Rattus norvegicus protein-tyrosine-phosphatase (Ptpro) [Q62797]

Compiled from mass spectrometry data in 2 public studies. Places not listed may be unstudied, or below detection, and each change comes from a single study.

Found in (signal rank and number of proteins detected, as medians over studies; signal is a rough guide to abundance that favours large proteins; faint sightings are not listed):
NR8383 cells — rank 1400 of 6000 (1 study)
glomerulus — rank 1800 of 6200 (1 study)
kidney tubules — rank 4100 of 5900 (1 study)

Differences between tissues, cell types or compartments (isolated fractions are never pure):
Rattus norvegicus; tubules vs glomeruli, after ex vivo perifusion: 9.7× lower (n=3)